VPS35 Vacuolar protein sorting-associated protein 35, Bos taurus

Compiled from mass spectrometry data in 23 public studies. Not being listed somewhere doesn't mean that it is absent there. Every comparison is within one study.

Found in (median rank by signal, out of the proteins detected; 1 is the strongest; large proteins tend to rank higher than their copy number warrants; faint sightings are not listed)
sperm: no. 150 of 1400 (1 study)
kidney: no. 350 of 5200 (1 study)
rumen epithelium: no. 280 of 3000 (1 study)
8-12 cell embryo: no. 260 of 1600 (1 study)
embryo: no. 290 of 1700 (1 study)
milk somatic cells: no. 280 of 1500 (1 study)
4-6 cell embryo: no. 300 of 1600 (1 study)
granulosa cells: no. 490 of 4100 (1 study)
arcuate nucleus: no. 560 of 4300 (1 study)
soft palate epithelial cells (Bos taurus with Foot-and-mouth disease virus): no. 490 of 2400 (1 study)
peripheral blood lymphocytes: no. 450 of 1900 (1 study)
blastocyst: no. 500 of 2200 (2 studies, 410 to 600)
anterior pituitary: no. 690 of 3800 (1 study)
cerebral cortex: no. 460 of 1200 (1 study)
testis: no. 1100 of 4400 (1 study)
endometrial epithelial cells: no. 670 of 1700 (1 study)
MDBK cells: no. 940 of 3100 (1 study)
submandibular gland: no. 940 of 3100 (1 study)
myoblasts: no. 1200 of 4800 (1 study)
MDBK cells (Bos taurus with Caprine alphaherpesvirus 1): no. 1000 of 3100 (1 study)
corpus luteum: no. 780 of 1700 (1 study)
cumulus cells: no. 990 of 2100 (1 study)

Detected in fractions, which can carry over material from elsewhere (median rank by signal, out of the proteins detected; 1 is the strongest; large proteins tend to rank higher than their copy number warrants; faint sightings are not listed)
lens cortex, insoluble fraction: no. 330 of 1200 (1 study)
ovarian cortex, decellularized extracellular matrix: no. 470 of 1900 (1 study)
oviduct, decellularized extracellular matrix: no. 570 of 2500 (1 study)
ovarian medulla, decellularized extracellular matrix: no. 600 of 2200 (1 study)

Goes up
small extracellular vesicles isolated by ultracentrifugation from foetal bovine serum; heat inactivation after EV depletion vs no heat inactivation: 2.2× (n=3)
small extracellular vesicles isolated by ultracentrifugation from foetal bovine serum; heat inactivation after EV depletion vs heat inactivation before EV depletion: 2× (n=3)

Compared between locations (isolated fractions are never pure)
insoluble fraction of lens cortex fiber cells from bovine lenses; outer cortex region 2 vs inner cortex: 1.5× higher (n=4)